== STK26, Uncharacterized protein, Equus caballus [ENSECAP00000011411] ==

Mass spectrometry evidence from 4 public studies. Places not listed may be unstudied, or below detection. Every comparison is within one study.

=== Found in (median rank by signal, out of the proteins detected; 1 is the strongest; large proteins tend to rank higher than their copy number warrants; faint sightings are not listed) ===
- articular cartilage [no. 540 of 3000 (1 study)]
- left ventricle [no. 1900 of 4500 (1 study)]
- endometrium [no. 1300 of 2000 (1 study)]
- superficial digital flexor tendon [no. 2000 of 4600 (1 study)]
- left atrium [no. 2000 of 4500 (1 study)]
- right ventricle [no. 2100 of 4600 (1 study)]
- right atrium [no. 2200 of 4800 (1 study)]
- deep digital flexor tendon [no. 2100 of 3900 (1 study)]